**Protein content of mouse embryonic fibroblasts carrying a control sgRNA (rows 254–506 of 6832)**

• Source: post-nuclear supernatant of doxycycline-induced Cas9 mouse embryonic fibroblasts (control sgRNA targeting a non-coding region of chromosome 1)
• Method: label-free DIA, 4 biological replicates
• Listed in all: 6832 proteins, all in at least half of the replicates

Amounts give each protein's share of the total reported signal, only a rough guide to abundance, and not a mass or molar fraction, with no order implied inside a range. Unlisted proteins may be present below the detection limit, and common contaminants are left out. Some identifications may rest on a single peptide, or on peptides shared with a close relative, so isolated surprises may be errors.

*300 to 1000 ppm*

• Abcb6
• Abce1
• Ahnak2
• Ahsa1
• Ak2
• Aldh18a1
• Aldh1l2
• Apex1
• Aprt
• Arf4
• Arpc4
• Asns
• Ass1
• Atic
• Atp1a1
• Atp2a2
• Atp5me
• Atp5mf
• Atp5pb
• Atp5po
• Basp1
• Bsg
• Bub3
• Cad
• Cand1
• Cap1
• Caprin1
• Capzb
• Cars1
• Ccdc50
• Cct5
• Cdk1
• Cdk17
• Clic1
• Cltc
• Col1a2
• Copa
• Copb2
• Cox4i1
• Cox6c
• Cse1l
• Csrp1
• Ctsb
• Ctsd
• Cycs
• Dars1
• Ddt
• Ddx1
• Ddx39a
• Dlat
• Dpysl2
• Dync1h1
• Eif2a
• Eif2s1
• Eif2s2
• Eif3a
• Eif3b
• Eif3c
• Eif3d
• Eif3e
• Eif3g
• Eif3h
• Eif4a2
• Eif4g1
• Eif4h
• Eif6
• Epb41l2
• Eprs1
• Etfa
• Etfb
• Ezr
• Fasn
• Fhl1
• Fkbp1a
• Fkbp4
• Fubp1
• Fus
• G3bp1
• Gars1
• Gdi2
• Glud1
• Gmps
• Gnai2
• Gpi
• Gspt1
• Gsto1
• H2ac20/Hist2h2aa1
• H4c1
• Hdgf
• Hdlbp
• Hmga1
• Hmgb2
• Hmgn2
• Hnrnpa3
• Hnrnpd
• Hnrnpdl
• Hnrnpf
• Hnrnph1
• Hnrnpm
• Hspa4
• Hsph1
• Hyou1
• Iars1
• Idh2
• Impdh2
• Ipo5
• Iqgap1
• Kars1
• Khsrp
• Kpna2
• Kpnb1
• Lamp2
• Lars1
• Lasp1
• Lgals3
• Mapk1
• Mapre1
• Mat2a
• Mcm2
• Mcm3
• Mcm5
• Mcm6
• Mcm7
• Mdh1
• Mif
• Mtap
• Mtco2
• Mtdh
• Mthfd1
• Mthfd1l
• Myh14
• Nap1l1
• Nap1l4
• Nars1
• Nedd4
• Nme2
• Nono
• Nudc
• Oat
• Oxct1
• P4ha1
• Paics
• Palld
• Pck2
• Pcolce
• Pdha1
• Pdhb
• Pdia4
• Pdlim5
• Pebp1
• Pgd
• Phb2
• Plec
• Ppa1
• Ppp2r1a
• Prdx2
• Prdx4
• Prdx5
• Prep
• Prkcsh
• Prmt1
• Prpf19
• Psma2
• Psma3
• Psma4
• Psma5
• Psma6
• Psmb1
• Psmb4
• Psmb5
• Psmb6
• Psmc1
• Psmc2
• Psmc3
• Psmc4
• Psmc5
• Psmd11
• Psmd13
• Psmd14
• Psmd2
• Psph
• Ptbp1
• Rab11b
• Rab1a
• Rab1b
• Rab5c
• Rac1
• Rangap1
• Rap1b
• Rars1
• Rbm3
• Rbm39
• Rcc2
• Rnh1
• Rpl22l1
• Rpl39
• Rpn2
• Rps17
• Rtn3
• Ruvbl2
• Sar1b
• Sec61b
• Septin11
• Septin2
• Septin7
• Serbp1
• Serpinb6
• Sfpq
• Slc3a2
• Slc7a5
• Snd1
• Snrnp70
• Snrpb
• Snrpd2
• Snrpd3
• Sod1
• Srm
• Srrm2
• Srsf1
• Srsf11
• Srsf3
• Ssb
• Ssr1
• Ssr4
• Ssrp1
• St13
• Stt3a
• Sugt1
• Surf4
• Syncrip
• Tbl2
• Tcof1
• Tfrc
• Thbs1
• Tln1
• Tp53
• Tpm3-rs7
• Tpt1
• Trim28
• Tubb6
• Tufm
• Txn
• Txndc5
• U2af2
• Ube2n
• Ube2v1
• Ugdh
• Uqcrc1
• Vapa
• Vdac3
• Ywhab
• Ywhah
• Zyx